**Bcam, Basal cell adhesion molecule, Mus musculus**

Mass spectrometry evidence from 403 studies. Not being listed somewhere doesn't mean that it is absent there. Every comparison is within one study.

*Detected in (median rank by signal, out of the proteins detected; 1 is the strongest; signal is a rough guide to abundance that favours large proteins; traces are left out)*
glomeruli — no. 93 of 9700 (1 study)
small mesenteric artery — no. 38 of 1100 (1 study)
kidney glomerulus — no. 130 of 8800 (1 study)
hepatoma cells — no. 200 of 8600 (1 study)
glomerular endothelial cells — no. 170 of 4000 (1 study)
superior mesenteric artery — no. 130 of 2400 (1 study)
thoracic aorta — no. 180 of 4400 (2 studies, 170 to 200)
lung — no. 200 of 5000 (21 studies, middle half 110 to 270)
glomerulus — no. 190 of 4200 (5 studies, 110 to 700)
mesangial cells — no. 180 of 3500 (1 study)
aorta — no. 200 of 2800 (6 studies, 160 to 350)
aortic root — no. 200 of 2400 (1 study)
circle of Willis — no. 250 of 4000 (1 study)
brain endothelial cells — no. 230 of 3100 (7 studies, 57 to 360)
sciatic nerve — no. 310 of 5500 (6 studies, 200 to 500)
middle cerebral artery — no. 140 of 1100 (1 study)
peripheral nerve — no. 270 of 2900 (1 study)
cerebral microvessels — no. 240 of 2300 (1 study)
dorsal root ganglion — no. 480 of 7900 (3 studies, 460 to 490)
aortic arch — no. 240 of 1700 (3 studies, 170 to 320)
cardiac outflow tract — no. 560 of 6200 (1 study)
right atrium — no. 540 of 5500 (2 studies, 530 to 560)
left atrium — no. 560 of 5300 (2 studies, 540 to 600)
nucleus pulposus — no. 530 of 4300 (1 study)
gonadal adipose tissue — no. 660 of 6400 (1 study)
cardiomyocytes — no. 660 of 5800 (2 studies, 380 to 940)
diaphragm — no. 750 of 6100 (1 study)
forebrain — no. 840 of 7600 (1 study)
heart infarct border zone — no. 530 of 2900 (1 study)
seminal vesicle — no. 240 of 560 (1 study)
right ventricle — no. 730 of 4800 (4 studies, 560 to 2200)
back skin dermis — no. 460 of 1900 (1 study)
left ventricle — no. 750 of 4700 (6 studies, 520 to 2300)
bronchoalveolar lavage fluid — no. 360 of 1100 (3 studies, 180 to 370)
podocytes — no. 820 of 5500 (2 studies, 350 to 1300)
visceral adipose tissue — no. 890 of 6300 (2 studies, 600 to 1200)
lung tumor — no. 790 of 5000 (2 studies, 290 to 1300)
mIMCD-3 cells — no. 800 of 5100 (2 studies, 660 to 950)
subcutaneous adipose tissue — no. 910 of 6200 (2 studies, 710 to 1100)
lung endothelial cells — no. 350 of 900 (1 study)
large intestine — no. 1000 of 7300 (1 study)
bEnd.3 cells — no. 930 of 5300 (2 studies, 750 to 1100)
heart — no. 770 of 3400 (36 studies, middle half 600 to 940)
amniotic fluid — no. 320 of 530 (1 study)
heart left ventricle — no. 710 of 2500 (8 studies, middle half 610 to 820)
stomach — no. 1200 of 7700 (3 studies, 1100 to 1600)
renal proximal tubule cells — no. 640 of 2000 (1 study)
kidney — no. 1000 of 5100 (27 studies, middle half 780 to 1200)
paw skin — no. 1300 of 6900 (2 studies, 990 to 1500)
alveolar type 2 cells — no. 940 of 3700 (1 study)
kidney (Mus musculus with Mouse kidney parvovirus) — no. 720 of 2100 (1 study)
epididymal white adipose tissue — no. 1100 of 4800 (5 studies, 800 to 2000)
kidney medullary cells — no. 1000 of 4200 (1 study)
soleus muscle — no. 1000 of 4200 (7 studies, 870 to 1500)
MH22a cells — no. 1300 of 6300 (1 study)
adipose tissue — no. 1300 of 6500 (1 study)
ear dermis — no. 740 of 2000 (1 study)
MIN6 cells — no. 1600 of 8300 (1 study)
subcutaneous white adipose tissue — no. 1300 of 6100 (3 studies, 650 to 1600)
ascites — no. 660 of 1500 (2 studies, 650 to 660)
brown adipose tissue — no. 1100 of 4300 (11 studies, middle half 1100 to 1400)
urine — no. 800 of 2000 (1 study)
kidney cortex — no. 760 of 1800 (1 study)
flexor digitorum brevis muscle — no. 760 of 1700 (1 study)
mammary xenograft tumor (Homo sapiens with Mus musculus) — no. 1700 of 8100 (1 study)
skeletal muscle endothelial cells — no. 550 of 810 (1 study)
back skin — no. 1200 of 3600 (1 study)
extensor digitorum longus muscle — no. 1100 of 3400 (2 studies, 980 to 1300)
KPK cells — no. 1200 of 3700 (1 study)
skin — no. 1100 of 2700 (3 studies, 970 to 1400)
hypothalamus — no. 1600 of 6300 (5 studies, 1500 to 3700)
skeletal muscle — no. 1300 of 3700 (10 studies, middle half 1200 to 1700)
blood plasma — no. 1000 of 2400 (1 study)
peritoneal exudate cells — no. 1500 of 4700 (1 study)
peritoneal mast cells — no. 1500 of 4700 (1 study)
skeletal muscle fibers — no. 940 of 1800 (1 study)
abscess interface (Mus musculus with Staphylococcus aureus) — no. 1100 of 2200 (1 study)
cecal submucosal edema — no. 1100 of 2100 (1 study)
gastrocnemius muscle — no. 1300 of 3100 (6 studies, 1000 to 2200)
head — no. 1800 of 5800 (1 study)
cerebrospinal fluid — no. 1000 of 1900 (4 studies, 750 to 1200)
thalamus — no. 2300 of 8800 (1 study)
somites — no. 2100 of 7500 (1 study)
astrocytes — no. 2000 of 6800 (2 studies, 1200 to 2800)
spinal cord — no. 1500 of 3500 (3 studies, 1300 to 1500)
anterior presomitic mesoderm — no. 2200 of 7500 (1 study)
neural stem cells — no. 1400 of 3100 (1 study)
midbrain — no. 1800 of 5100 (1 study)
posterior presomitic mesoderm — no. 2300 of 7400 (1 study)
kidney tubules — no. 2100 of 6100 (2 studies, 1800 to 2300)
microglia — no. 2200 of 6700 (4 studies, 1400 to 4900)
small intestine — no. 2100 of 6000 (2 studies, 1900 to 2300)
lung neutrophils — no. 1700 of 3800 (1 study)
forepaw — no. 1600 of 3500 (1 study)
pancreatic cancer organoids — no. 2000 of 5100 (1 study)
thymus — no. 2500 of 7900 (2 studies, 2400 to 2700)
spleen — no. 2500 of 7800 (8 studies, middle half 2100 to 3100)
gonadal white adipocytes — no. 2500 of 7600 (1 study)
intestine — no. 2200 of 6000 (4 studies, 1000 to 2600)
lung fibroblasts — no. 2400 of 7100 (1 study)
tibialis anterior muscle — no. 1400 of 2400 (2 studies, 1300 to 1500)
colon — no. 1700 of 3700 (10 studies, middle half 1400 to 2100)
embryonic stem cells — no. 2100 of 5000 (24 studies, middle half 1300 to 2400)
ovary — no. 2400 of 6900 (2 studies, 2100 to 2700)
proximal colon — no. 2300 of 5900 (1 study)
cortex — no. 2400 of 6700 (1 study)
prostate — no. 1700 of 3100 (2 studies, 1400 to 1900)
ileum — no. 1900 of 3800 (2 studies, 850 to 2900)
embryo — no. 2300 of 5700 (1 study)
liver sinusoidal endothelial cells — no. 2500 of 6500 (1 study)
peritoneal macrophages — no. 2500 of 6800 (1 study)
neural retina — no. 2300 of 5300 (1 study)
distal colon — no. 2400 of 6000 (1 study)
liver endothelial cells — no. 2000 of 4100 (1 study)
jejunum — no. 2400 of 5400 (3 studies, 960 to 3100)
rectus femoris muscle — no. 1700 of 2700 (1 study)
frontal cortex — no. 2100 of 4200 (1 study)
ventral tegmental area — no. 1800 of 3200 (1 study)
submandibular gland — no. 2000 of 3900 (1 study)
MEF cells — no. 2300 of 5100 (1 study)
colon (Mus musculus with Citrobacter rodentium) — no. 2300 of 4700 (1 study)
pancreas — no. 2900 of 7400 (2 studies, 2100 to 3600)
brain — no. 2600 of 6100 (23 studies, middle half 2000 to 3000)
cecum — no. 2200 of 4200 (1 study)
sublingual gland — no. 2100 of 3900 (1 study)
quadriceps muscle — no. 2400 of 4700 (2 studies, 2400 to 2500)
pluripotent stem cells — no. 3000 of 7000 (1 study)
muscle — no. 2100 of 3500 (1 study)
KP-1 cells — no. 2200 of 3600 (1 study)
tendon — no. 2200 of 3600 (1 study)
embryo head — no. 3200 of 7400 (1 study)
CGR8 cells — no. 2900 of 6000 (1 study)
liver-recruited macrophages — no. 2500 of 4600 (1 study)
olfactory bulb — no. 2300 of 3600 (1 study)
striatum — no. 2800 of 5400 (4 studies, 2300 to 3100)
lung adenocarcinoma cells — no. 2900 of 5500 (1 study)
hippocampus — no. 2800 of 5200 (17 studies, middle half 2300 to 3300)
retina — no. 2800 of 4800 (7 studies, 1700 to 4800)
gastruloids — no. 2800 of 5000 (1 study)
cerebellum — no. 3200 of 6000 (5 studies, 2200 to 4100)
Hepa 1-6 cells — no. 3300 of 6100 (2 studies, 2500 to 4000)
pancreatic epithelial cells — no. 3100 of 5400 (1 study)
pancreatic cancer cells — no. 3700 of 7100 (1 study)
prefrontal cortex — no. 3400 of 6200 (3 studies, 2400 to 3500)
liver — no. 3600 of 6200 (19 studies, middle half 2600 to 4000)
cerebral cortex — no. 3800 of 6600 (9 studies, middle half 2800 to 4200)
pancreatic islets — no. 4000 of 7200 (4 studies, 1800 to 5300)
neuroblastoma tumor — no. 4400 of 8200 (2 studies, 3800 to 5000)
small cell lung cancer cells — no. 3800 of 5700 (1 study)
cortical astrocytes — no. 4100 of 6500 (1 study)
mini-oocytes — no. 4000 of 6000 (1 study)
Th2 cells — no. 4400 of 7200 (2 studies, 4300 to 4500)
testis — no. 4900 of 8500 (4 studies, 3100 to 5100)
CD8+ T cells — no. 4400 of 6700 (1 study)
bone marrow — no. 4800 of 7600 (2 studies, 3300 to 6300)
hippocampal graft (Homo sapiens with Mus musculus) — no. 5000 of 7600 (1 study)
cortical neurons — no. 5900 of 8600 (1 study)

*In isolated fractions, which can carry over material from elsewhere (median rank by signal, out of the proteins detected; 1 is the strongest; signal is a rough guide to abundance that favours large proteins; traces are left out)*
brain microvessels, microvascular fragments — no. 88 of 9100 (1 study)
lung, nuclear extract — no. 170 of 7400 (1 study)
lung, integral membranes — no. 96 of 2200 (1 study)
embryonic stem cells, cell surface — no. 74 of 1000 (1 study)
dermal microvascular endothelial cells, extracellular vesicles — no. 140 of 3300 (1 study)
lung, insoluble fraction — no. 110 of 2000 (1 study)
lung, extracellular vesicles — no. 220 of 2600 (1 study)
pancreatic cancer cells, cell surface — no. 110 of 590 (1 study)
lung, soluble fraction — no. 210 of 1900 (1 study)
8661 pancreatic cancer cells, culture medium — no. 280 of 2600 (1 study)
placenta, extracellular vesicles — no. 200 of 1200 (1 study)
heart left ventricle, soluble fraction — no. 350 of 3800 (1 study)
heart, membranes — no. 390 of 3800 (2 studies, 350 to 420)
dental epithelium, nucleus — no. 360 of 2000 (1 study)
heart, integral membranes — no. 280 of 1100 (1 study)
small intestinal epithelial cells, membranes — no. 780 of 6400 (1 study)
kidney, nuclear extract — no. 910 of 7200 (1 study)
bone marrow, membranes — no. 1100 of 8900 (1 study)
gonadal white adipocytes, culture medium — no. 1000 of 6900 (1 study)
stem cells, chromatin — no. 1000 of 4600 (1 study)

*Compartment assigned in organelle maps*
plasma membrane — kidney, liver, tibialis anterior muscle, E14TG2a cells

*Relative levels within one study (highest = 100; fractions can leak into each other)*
mesangial cells 100, glomerular endothelial cells 77, podocytes 47
lung 100, spleen 44, skeletal muscle 24, kidney 23, down to telencephalon 13
kidney 100, brain 32, liver 14
lung 100, kidney 4
kidney 100, brain 42, liver 39
lung 100, gonadal adipose tissue 20, subcutaneous white adipose tissue 20, heart 19, down to liver 2
sciatic nerve 100, dorsal root ganglion 36, paw skin 16, dorsal spinal cord 10

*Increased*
mouse embryonic stem cells (E14TG2a) differentiated towards epiblast-like cells | 24 h of epiblast-like cell induction vs untreated | 1.8× (n=4)
mouse E14Tg2a embryonic stem cells | serum/LIF steady state vs 2iL ground state | 3.5× (n=3)
mouse E14Tg2a embryonic stem cells | epiblast-like stem cells (72 h) vs 2iL ground state | 2.3× (n=3)
mouse E14Tg2a embryonic stem cells | 2iL to serum/LIF for 1 day vs 2iL | 2.7× (n=3)
mouse E14Tg2a embryonic stem cells | 2iL to serum/LIF for 3 days vs 2iL | 1.8× (n=3)
mouse E14Tg2a embryonic stem cells | 2iL to serum/LIF for 7 days vs 2iL | 1.5× (n=3)
hearts of mice | Rbm20-R636Q homozygous (DCM) vs wild type, both given PBS | 1.4× (n=4)
kidney of adult mice | unilateral ureteral obstruction vs sham operation | 4.6× (n=5)
liver of male C57BL/6 mice | CCl4 vs olive oil control | 1.4× (n=3)
liver of mice | liver-specific Lonp1 knockout vs wild type | 1.7× (n=3)
cytoplasmic fraction of livers from 3-month-old C57BL/6 mice | hepatocyte-specific Atg7 knockout vs control | 4.9×
quiescent primary lung fibroblasts from mice, grown to confluence in culture | 32 °C vs 37 °C, both in 350 mOsm/l medium | 1.4× (n=2)
mouse MH22a hepatoma cells | tirapazamine-resistant subline (kept in 5 µM tirapazamine) vs parental line | 1.4× (n=3)
pancreatic islets of female mice | beta-cell Vps41 knockout vs floxed control | 1.6× (n=3)
sciatic nerve of C57BL/6J mice | 14-week-old vs 4-week-old females | 1.9× (n=3)
back skin of mice | old vs young | 1.5× (n=4)
testis of 11-month-old male mice | human aromatase overexpression (AROM+) vs wild type | 3.7× (n=3)
in vitro polarised CD4+ T cells from spleen and lymph nodes of mice | HDAC1 knockout vs wild type, under classical Th2 polarisation | 1.9× (n=4)

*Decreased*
amniotic fluid of mouse fetuses | day 17 vs day 11 | 5.3× (n=3)
aorta arch of adult male Ldlr-/- mice | high-fat diet vs normal chow diet | 1.6× (n=5)
aorta segments of adult male Apoe-/- mice | angiotensin II infusion vs saline | 2.7× (n=48)
aorta segments of adult male Ldlr-/- mice | angiotensin II infusion vs saline | 2× (n=48)
aorta of Ldlr-deficient mice | high-fat diet vs regular chow diet, 6 months | 1.8× (n=4)
bronchoalveolar lavage fluid of mice | LPS (48 h) vs unchallenged, mannose receptor knockout mice | 4×
carotid artery and aortic vessel segments of ApoE-/- C57BL/6J mice on a high-fat diet after tandem stenosis surgery | unstable plaque vs healthy plaque-free artery | 2.4× (n=8)
cultured mouse cells with wild-type ZNG1 | Beng50 vs untreated, wild-type cells | 1.6× (n=4)
cultured mouse cells with mutant ZNG1 vs cultured mouse cells with wild-type ZNG1 | ZNG1 mutant vs wild type, both with Beng50 | 1.9× (n=4)
in vitro activated cytotoxic T lymphocytes from mouse, maintained in IL-2 | Usp30 knockout vs wild type, IL-2 maintained | 5.5× (n=4)
in vitro activated cytotoxic T lymphocytes from mouse, maintained in IL-2 | Usp30 knockout vs wild type, both restimulated with anti-CD3 for 4.5 h | 2.7× (n=4)
mouse E14Tg2a embryonic stem cells | CHIR99021 only (PD0325901 withdrawn) for 3 days vs 2iL | 2.4× (n=3)
mouse embryonic stem cell lines cultured in 2i medium without feeders | NOD vs B6 strain background | 1.5× (n=9)
epididymal visceral white adipose tissue of mice | 8 weeks high-fat diet vs 8 weeks regular chow | 11× (n=5)
epididymal visceral white adipose tissue of mice | 4 weeks high-fat diet then 4 weeks chow vs 8 weeks regular chow | 2.8× (n=5)
cranial motor neurons induced from mouse embryonic stem cells | cyclopiazonic acid (36 h) vs untreated | 2.4× (n=2)
mouse embryonic stem cell-derived gastruloids | 48 h vs 0 h | 10× (n=3)
mouse embryonic stem cell-derived gastruloids | 72 h vs 0 h | 14× (n=3)
mouse embryonic stem cell-derived gastruloids | 120 h vs 0 h | 15× (n=3)
mouse embryonic stem cell-derived gastruloids | 96 h vs 0 h | 33× (n=3)
medium conditioned for 24 h by gonadal white adipose tissue adipocytes from high-fat-diet-fed mice | medium from Atg7 knockout adipocytes vs medium from wild type adipocytes, both on high-fat diet | 3.5× (n=4)
mouse Hepa1-6 hepatoma cells | 6-AN/Cys@ZIF-8 (24 h) vs untreated | 2× (n=4)
intestinal epithelial cells isolated from the colon of mice | wild-type Citrobacter rodentium infection vs uninfected | 2× (n=2)
Slc33a1 knockout KPK mouse lung cancer cells | Slc33a1 knockout with empty vector vs Slc33a1 cDNA add-back | 1.5× (n=3)
liver of C57BL/6J mice | 4 weeks vs 1 week of age | 1.9× (n=10)
lung tissue of mice | bleomycin vs saline, in Vcan heterozygous mice | 1.7× (n=3)
lung of adult C57BL/6J mice | bleomycin (21 days) vs PBS, in wild type | 1.5× (n=3)
CD11b-positive microglia isolated from cerebrum of mice | APP NL-G-F knock-in vs wild type, 12 months old | 2.2× (n=3)
conditioned medium of cultured pancreatic cancer cells derived from KPCP mouse tumors | BB94 vs DMSO | 2.2× (n=3)
primary hepatocytes isolated from liver of adult male C57BL/6NTac mice and 2D-cultured vs liver of adult male C57BL/6NTac mice | 24 h 2D culture of primary hepatocytes vs whole liver | quantified only in Liver (n=8)
back skin of adult mice | imiquimod with vehicle gel vs vehicle gel only | 1.7× (n=6)
superior mesenteric artery of 14-week-old mice | smooth muscle-specific LRP1 knockout vs wild type | 2.9× (n=4)

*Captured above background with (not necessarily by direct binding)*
streptavidin pull-downs of V5-FZD4-BioID from mouse bEnd.3 brain endothelial cells vs streptavidin pull-downs of GFP-BioID from mouse bEnd.3 brain endothelial cells | FZD4-BioID pull-down vs GFP-BioID pull-down | 3.3× (n=2)
EU-RNA click-chemistry pull-downs from mouse embryonic stem cells | EU-labelled vs no-EU control, 2 h of NANOG degradation | quantified only in EU 2 h (n=3)
primary hippocampal neurons from wild-type neonatal mice cultured to DIV12, biotinylated by antibody-guided proximity labeling | anti-IgLON5 antibody-induced IgLON5 cluster proximity labeling vs control IgG labeling | quantified only in anti-IgLON5 (n=4)
benzonase-treated chromatin immunoprecipitates from formaldehyde-crosslinked liver of C57BL/6N mice | BMAL1 pull-down vs IgG control, with benzonase | quantified only in BMAL1 (n=4)
sciatic nerve axoplasm of mice, pulled down with biotinylated RNA | B2 SINE 5' fragment RNA pull-down vs biotin-only pull-down | 2.7× (n=3)
sciatic nerve axoplasm of mice, pulled down with biotinylated RNA | B2 SINE 3' fragment RNA pull-down vs biotin-only pull-down | 2.4× (n=3)

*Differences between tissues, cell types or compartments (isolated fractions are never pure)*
Mus musculus | brain capillary fraction vs whole brain lysate | 3.6× higher (n=4)
Mus musculus | isolated brain endothelial cells vs full brain tissue | 24× higher (n=4)
Mus musculus | dorsal spinal cord vs dorsal root ganglia | 3.4× lower (n=6)
Mus musculus | kidney vs brain | 3.1× higher (n=2)
Mus musculus | kidney vs brain | 2.4× higher (n=2)
Mus musculus nuclear extract | kidney vs liver, ZT4 | 32× higher (n=3)
Mus musculus | abscess vs cortex, 4 days post infection | quantified only in Cortex 4 dpi (n=3)
heart tissue of mice | left atrium vs left ventricle | 1.6× higher (n=3)
Mus musculus | liver vs brain | 2.3× lower (n=2)
Mus musculus | lung vs kidney | 9× higher (n=3)
Mus musculus | podocytes vs endothelial cells | 1.6× lower (n=5)